## MFSD14B – Hippocampus abundant transcript-like protein 1, Homo sapiens

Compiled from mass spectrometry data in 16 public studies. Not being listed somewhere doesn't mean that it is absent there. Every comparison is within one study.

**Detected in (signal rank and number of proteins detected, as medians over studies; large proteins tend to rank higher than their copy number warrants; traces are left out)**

K029A cells [#3600 of 6600 (1 study)]

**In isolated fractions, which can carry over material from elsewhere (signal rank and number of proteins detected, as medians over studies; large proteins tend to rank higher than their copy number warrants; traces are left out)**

HEK293T cells, extracellular vesicles [#750 of 2500 (1 study)]

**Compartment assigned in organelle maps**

golgi apparatus [SGBS adipocytes]

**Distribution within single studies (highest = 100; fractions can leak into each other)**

BT-549 cells 100, HCC1954 cells 40, HCC1937 cells 36, HCC1187 cells 33, down to SK-BR-3 cells 20
HCC38 cells 100, MDA-MB-157 cells 86, SUM149PT cells 67, BT-20 cells 53, down to T47D cells 30
COG-LL-317 cells 100, CCRF-CEM cells 80, PF-382 cells 78, CCRF-SB cells 78, down to ALL-PO cells 31

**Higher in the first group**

0.3 µM Compound X (18 h) vs DMSO vehicle, in primary human intrahepatic cholangiocytes grown in culture: 1.7x (n=3)
day 1 vs day 0 of neuronal differentiation, in H9 human embryonic stem cells differentiating into induced neurons by NGN2 induction: 2.1x (n=2)
day 2 vs day 0 of neuronal differentiation, in H9 human embryonic stem cells differentiating into induced neurons by NGN2 induction: 1.5x (n=2)
day 17 of differentiation vs day 0, in human induced pluripotent stem cells differentiated into keratinocytes in culture: 2.5x (n=5)
MYLIP knockdown vs non-targeting control, in lysosomes isolated by Lyso-IP from human K562 CRISPRi cells (total lysosomal extract): 1.5x (n=3)
ATP6V1E1 knockdown vs non-targeting control, in lysosomes isolated by Lyso-IP from human K562 CRISPRi cells (total lysosomal extract): 1.8x (n=3)
EZH2 inhibitor vs DMSO, in human OCI-Ly18 diffuse large B cell lymphoma cells: 1.9x (n=4)
DOT1L inhibitor plus EZH2 inhibitor vs DMSO, in human OCI-Ly18 diffuse large B cell lymphoma cells: 1.9x (n=4)
EZH2 inhibitor vs DMSO, in human OCI-Ly7 diffuse large B cell lymphoma cells: 1.7x (n=4)
10 µM TBBPA vs DMSO (4 days), in in vitro differentiated human SGBS adipocytes: 2.9x (n=4)
10 µM TCBPA vs DMSO (4 days), in in vitro differentiated human SGBS adipocytes: 2.5x (n=4)
10 µM TBBPA vs DMSO (8 days), in in vitro differentiated human SGBS adipocytes: 3.6x (n=4)
10 µM TCBPA vs DMSO (8 days), in in vitro differentiated human SGBS adipocytes: 2x (n=4)
temozolomide for 3 days vs untreated, in human U251 glioblastoma cells under continuous temozolomide treatment: 1.7x (n=5)
temozolomide for 6 days vs untreated, in human U251 glioblastoma cells under continuous temozolomide treatment: 2x (n=5)
temozolomide for 10 days vs untreated, in human U251 glioblastoma cells under continuous temozolomide treatment: 2.1x (n=5)

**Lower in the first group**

5 µM FRB44 vs untreated, in patient-derived GNS166 glioma stem cells cultured as adherent neural stem cell cultures: 2.2x (n=4)
Inflachromene (5 days) vs untreated, in proliferative early-passage human IMR90 lung fibroblasts: 2.3x (n=3)
hydrogen peroxide (2 h, lysed 24 h later) vs untreated, in proliferative early-passage human IMR90 lung fibroblasts: 1.6x (n=3)
replicative senescence vs proliferative, in human IMR90 lung fibroblasts: 1.6x (n=4)
day 7 of neuronal differentiation vs undifferentiated iPSCs, in human KOLF2.1J iPSCs differentiated into neurons in culture: 2x (n=5)
day 10 of neuronal differentiation vs undifferentiated iPSCs, in human KOLF2.1J iPSCs differentiated into neurons in culture: 4.5x (n=5)
chronic BRAF-inhibitor resistant vs parental, both DMSO-treated, in human K029A melanoma cells: 2.1x (n=3)

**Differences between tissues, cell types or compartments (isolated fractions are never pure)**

MoVes vs small EVs, in extracellular vesicles from human MDA-MB-231 breast cancer cells: 1.5x lower (n=3)